Title: PRAME, Melanoma antigen preferentially expressed in tumors in Homo sapiens

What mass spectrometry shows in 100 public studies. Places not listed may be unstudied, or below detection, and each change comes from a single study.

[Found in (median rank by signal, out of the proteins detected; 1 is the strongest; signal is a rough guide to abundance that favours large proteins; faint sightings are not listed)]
CD34+ bone marrow cells  #260 of 4100 (1 study)
K562 cells  #2000 of 6100 (21 studies, middle half 1200 to 2500)
D283 Med cells  #2500 of 9600 (1 study)
H460 cells  #2200 of 6500 (1 study)
K029A cells  #2400 of 6300 (1 study)
melanoma cells  #2700 of 7400 (1 study)
U2OS cells  #2900 of 7200 (8 studies, middle half 2600 to 3600)
MO3.13 cells  #2000 of 3200 (1 study)
SK-MEL-2 cells  #2900 of 6600 (1 study)
NLF cells  #2300 of 3600 (1 study)
LNCaP cells  #3600 of 8800 (1 study)
MelJuSo cells  #3200 of 6700 (1 study)
SK-MEL-147 cells  #3700 of 8000 (1 study)
SK-MEL-239 cells  #3000 of 4700 (1 study)
A375 cells  #4100 of 8000 (3 studies, 3300 to 5400)
PANC-1 cells  #4300 of 8500 (2 studies, 3500 to 5000)
SH-SY5Y cells  #4100 of 7500 (9 studies, middle half 3600 to 4600)
Ewing sarcoma xenograft tumors (Homo sapiens with Mus musculus)  #3500 of 5600 (1 study)
HT-1080 cells  #3800 of 6200 (2 studies, 2800 to 4800)
peripheral blood leukemia cells  #3700 of 5600 (1 study)
MAST109 cells  #4600 of 8700 (1 study)
WM239A cells  #4400 of 7200 (1 study)
A2780 cells  #4500 of 7300 (1 study)
BLM cells  #4600 of 7700 (1 study)
KYSE-270 cells  #5000 of 8300 (1 study)
SK-MEL-28 cells  #5700 of 11000 (1 study)
A549 cells  #5000 of 8000 (4 studies, 830 to 6300)
Mast97 cells  #5200 of 8700 (1 study)
HEK293T cells  #5400 of 9000 (4 studies, 2600 to 5500)
NCI-H2030 cells  #5100 of 7900 (1 study)
GSC456 glioblastoma stem cells  #4900 of 7000 (1 study)
MCF7 cells  #5500 of 8900 (1 study)
SU.86.86 cells  #5200 of 7900 (1 study)
NALM-6 cells  #5300 of 8100 (1 study)
PC-3 cells  #5600 of 9000 (1 study)
MIA PaCa-2 cells  #5600 of 8600 (1 study)
Jurkat cells  #5600 of 8300 (2 studies, 5000 to 6100)
prostate cancer cells  #6100 of 9600 (1 study)
HCT116 cells  #6100 of 9000 (1 study)

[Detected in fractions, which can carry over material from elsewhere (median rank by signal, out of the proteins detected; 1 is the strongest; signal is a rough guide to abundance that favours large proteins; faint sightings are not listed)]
ARPE-19 cells, late endosomes  #420 of 2400 (1 study)

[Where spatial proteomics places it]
nucleus  NCI-H1975 cells, NCI-H2009 cells

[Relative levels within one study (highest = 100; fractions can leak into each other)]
skin cancer cell lines 100, autonomic ganglia cancer cell lines 59, soft tissue cancer cell lines 27, lung cancer cell lines 26, down to liver cancer cell lines 11
HCC1187 cells 100, HCC1569 cells 65, HCC70 cells 31, BT-549 cells 28, down to HCC1937 cells 11
HCC1143 cells 100, HCC38 cells 53, T47D cells 36, BT-20 cells 30, down to SUM149PT cells 11
BE-13 cells 100, COG-LL-332h cells 92, PEER cells 71, Jurkat cells 68, down to Kasumi-2 cells 4
U2OS cells 100, HCT116 cells 29, HEK293T cells 13, RPE1 cells 4
K562 cells 100, SK-MEL-2 cells 86, SK-MEL-147 cells 42, BLM cells 24, down to NCI-H1975 cells 6
K562 cells 100, U2OS cells 23, A549 cells 2, RKO cells 1, down to GAMG cells 1
fractions of HEK293T cells: microsomes 100, whole 55, REEP5-positive ER membrane vesicles 21

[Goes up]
BRAF-inhibitor-resistant A375R vs parental A375, both DMSO-treated, in BRAF-inhibitor-resistant human A375R melanoma cells selected with PLX4032 vs human A375 melanoma cells: 1.8x (n=4)
NUP58 hypomorphic mutant clones vs empty vector control, both early passage, in human HAP1 cells: 2.5x (n=3)
gefitinib-resistant HCC827/GR vs parental HCC827, in human HCC827 lung adenocarcinoma cells: quantified only in GR resistant (n=3)
MLN4924 (2 µM, 6 h) vs DMSO, in human HEK293T cells: 3.8x (n=3)
MLN4924 (2 µM, 24 h) vs DMSO, in human HEK293T cells: 5.1x (n=3)
chronic heat stress 39 °C for 1 day vs 37 °C, wild type, in human HEK293T cells: 2.2x (n=3)
chronic heat stress 39 °C for 4 days vs 37 °C, wild type, in human HEK293T cells: 2.2x (n=3)
chronic heat stress 39 °C for 4 days vs 37 °C, Hsp90α knockout, in human HEK293T cells: 2.3x (n=3)
venetoclax-azacitidine resistant subline vs parental, in human HL-60 acute myeloid leukemia cells: 1.7x (n=4)
ML792 (400 nM, 48 h) vs DMSO vehicle, in human ChiPS4 induced pluripotent stem cells: quantified only in ML792 48 h (n=4)
squamous cell carcinoma vs adenocarcinoma, in early-stage non-small cell lung cancer tumours: 2.4x (n=32)
3 nM carfilzomib (16 h) vs DMSO, in human OPM2 multiple myeloma cells: 2x (n=3)
differentiated vs undifferentiated, wild type, in human SH-SY5Y neuroblastoma cells: 1.5x (n=3)
tRNALeu(TAA) transfection vs no tRNA, both with 100 nM camptothecin, in human TOV-112D ovarian cancer cells treated with transfection reagent: 1.5x (n=3)
olaparib vs DMSO, both ARH3 knockout with 90 min H2O2, in chromatin fraction of human U2OS ARH3 knockout cells: 1.8x (n=4)
TBXT-inhibiting DARPin D4 vs control DARPin E3_5, both with non-targeting sgRNA, in human UM-Chor1 chordoma cells expressing Cas9: 2.4x (n=3)

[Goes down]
dexamethasone (1 µM, 48 h) vs untreated, in human A549 lung adenocarcinoma cells: 1.5x (n=4)
Torin vs DMSO, in cultured human cells (FamC set): 1.6x (n=4)
Torin vs DMSO, in cultured human cells (FamB set): 1.4x (n=4)
doxycycline-induced EWSR1-FLI1 knockdown vs untreated, in human EW-22 Ewing sarcoma cells with doxycycline-inducible EWSR1-FLI1 shRNA: 1.8x (n=3)
auxin-induced UPF1 depletion (18 h) vs DMSO, in human HCT116 cells with auxin-inducible degron-tagged UPF1: 1.7x (n=5)
doxycycline-induced SPG7 E409Q vs uninduced (DMSO), in human HEK cells with inducible His-tagged SPG7: 2.4x (n=5)
PHD2 and GSTP1 double knockout vs control, in human HT29 colorectal cancer cells: 1.7x (n=3)
CTL019 CAR-T cells (3 days) vs no CAR-T cells, non-targeting control, in human JeKo-1 mantle cell lymphoma cells with CRISPR activation: 2.5x (n=3)
pitavastatin (24 h) vs DMSO, in LacZ-expressing cells, in chronically BRAF-inhibitor adapted human K029A melanoma cells: 1.3x (n=3)
heat shock (0 h recovery) vs mock shock, in NP-40-soluble proteins of human K562 cells: 1.9x (n=3)
heat shock (1 h recovery) vs mock shock, in NP-40-soluble proteins of human K562 cells: 1.6x (n=3)
10-fold excess cysteine vs complete medium (24 h), in human K562 cells: 2.4x (n=4)
compound T (48 h) vs DMSO, in human LNCaP cells: 6.6x (n=3)
doxycycline-induced EWSR1-FLI1 knockdown vs untreated, in human MHH-ES-1 Ewing sarcoma cells with doxycycline-inducible EWSR1-FLI1 shRNA: 1.5x (n=3)
PMA (96 h) vs untreated, in human MO3.13 oligodendroglial cell line: 1.5x (n=3)
IFN-γ (24 h) vs no IFN-γ, both with PTP4A1 siRNA, in human NCI-H1944 lung adenocarcinoma cells: 2.4x (n=3)
IFN-γ (48 h) vs no IFN-γ, both with PTP4A1 siRNA, in human NCI-H1944 lung adenocarcinoma cells: 2.4x (n=3)
RMC-7977 (168 h) vs DMSO, in human PANC-1 pancreatic cancer cells: 2.3x (n=3)
compound T (48 h) vs DMSO, in human PC3 cells: quantified only in PC3 DMSO (n=3)
retinoic acid in 10% FBS for 6 days vs undifferentiated, in human SH-SY5Y neuroblastoma cells: 2.3x (n=3)
differentiation for 10 days vs undifferentiated, wild type, in human SH-SY5Y neuroblastoma cells: 2.2x (n=3)
Nutlin-3a (24 h) vs DMSO, in parental cells, in human U2OS osteosarcoma cells: 1.6x (n=10)

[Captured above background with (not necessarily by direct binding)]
3xFLAG-AMBRA1 pull-down vs 3xFLAG alone, both with pevonedistat, in anti-FLAG pull-downs from human BT-16 atypical teratoid rhabdoid tumor cells: 4.8x (n=5)
3xFLAG-AMBRA1 pull-down vs 3xFLAG alone, both with pevonedistat, in anti-FLAG pull-downs from human CHLA-266 atypical teratoid rhabdoid tumor cells: 10x (n=5)
FLAG-STREP-Elongin-C/MYC-Elongin-B pull-down vs FLAG-STREP empty vector pull-down, in anti-FLAG/STREP affinity purifications from human HEK293T cells: quantified only in Elongin-C bait (n=3)
GFP-LSD1 pull-down vs control pull-down, in anti-GFP pull-downs from nuclear extracts of human K562 cells: 5.5x (n=3)
TurboID-TRIM52 pull-down vs TurboID-EGFP pull-down, both with epoxomicin, in streptavidin pull-downs of biotinylated proteins from human RKO cells expressing TurboID-TRIM52 vs streptavidin pull-downs of biotinylated proteins from human RKO cells expressing TurboID-EGFP: 6.8x (n=3)
RNF4-TULIP2 pull-down vs RNF4-TULIP2-ΔGG pull-down, in Ni-NTA pull-downs of RNF4-TULIP2 constructs from human U2OS cells: 6x (n=2)

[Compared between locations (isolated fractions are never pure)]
microsomes vs cell lysate, in human HEK293T cells expressing cleavable epitope-tagged REEP5: 1.6x higher (n=3)